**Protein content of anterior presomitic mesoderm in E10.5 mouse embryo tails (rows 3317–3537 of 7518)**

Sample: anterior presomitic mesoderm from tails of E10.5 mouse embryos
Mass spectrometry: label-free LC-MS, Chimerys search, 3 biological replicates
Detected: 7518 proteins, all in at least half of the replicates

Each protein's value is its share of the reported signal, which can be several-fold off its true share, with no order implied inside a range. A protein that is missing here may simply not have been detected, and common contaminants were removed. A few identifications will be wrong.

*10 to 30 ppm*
Abt1
Adam17
Adgra3
Alpl
Amdhd2
Ap3s1
Arhgef12
Arih2
Arl1
Arl6ip5
Atp6v1f
Atxn7l3b
Bag5
Bles03
Blm
Bub1
C3
Ccdc93
Ccz1
Cdca2
Cdca7
Cdh5
Cdipt
Cdk5
Cdk5rap2
Cenpv
Chd3
Chmp1a
Chmp1b2
Chmp3
Cks2
Clp1
Cnot7
Cog3
Coil
Col4a1
Comt
Cox15
Ctu2
Cwf19l2
Cyp20a1
Dars2
Dctd
Ddx10
Ddx3y
Dhps
Dnm3
Dpm1
Drap1
Eif4enif1
Emc3
Eml2
Epb42
Epha1
Ermp1
Espl1
Esyt1
Exoc1
Exog
Fam91a1
Fcf1
Fnbp4
Fsd1
Ftsj1
Gbe1
Gnl3l
Golm1
Gpd1l
Gsn
H2ac21
Haus7
Hdhd2
Heph
Hif1an
Hint2
Hmmr
Hs1bp3
Hsd17b11
Ifitm1
Impact
Khdrbs3
Kif20b
Kng1
Kras
Kri1
Lage3
Lrch2
Max
Mcm3ap
Mcts2
Mecr
Med15
Med6
Mlst8
Mmtag2
Mphosph6
Mrpl17
Mrpl27
Mrpl43
Mrpl44
Mrps2
Mrps26
Msh3
Mtcl2
Myo1c
Myo9b
Naa12
Nav1
Ncoa2
Ndufb1
Ndufb7
Ndufb8
Nedd1
Nelfe
Nfu1
Ngdn
Nkrf
Nme4
Nubp2
Nuf2
Nup210
Nupl2
Orc4
Orc5
Os9
Oxa1l
Pank2
Paox
Paxbp1
Pef1
Peg12
Pgm5
Pign
Pik3c3
Plbd2
Plch1
Plxnb1
Podxl
Pofut1
Polb
Pole2
Ppox
Ppp1r11
Ppp1r9b
Prex1
Prkacb
Prkar2b
Prmt7
Prpsap2
Prxl2b
Psmd10
Psmg3
Ptprk
Pwwp3a
Rab11fip1
Rabep2
Rabl6
Rad54l2
Rars2
Rbm12b2
Rbm42
Rbms1
Rock1
Rpp40
Rpusd2
Rrp7a
Rsbn1
Sacs
Sdf2
Serpine2
Sh3glb2
Shoc2
Sinhcaf
Skp2
Slain2
Slc27a3
Slc35a4
Smap2
Smarcal1
Smarcd3
Snx18
Sord
Sptlc1
Steep1
Sumf2
Syap1
Taf5
Tcf25
Tcf3
Tdg
Tead1
Telo2
Thg1l
Tk1
Tle1
Tox4
Tpbg
Trappc11
Trappc12
Trim32
Trmt10c
Ttc3
Ttc5
Ube2g1
Ube2r2
Ube2v2
Uck2
Uqcc1
Vangl2
Vps16
Vps18
Vps33b
Vps35l
Vps53
Washc2
Washc4
Wdfy3
Yipf5
Zfp593
Znf219
Znf24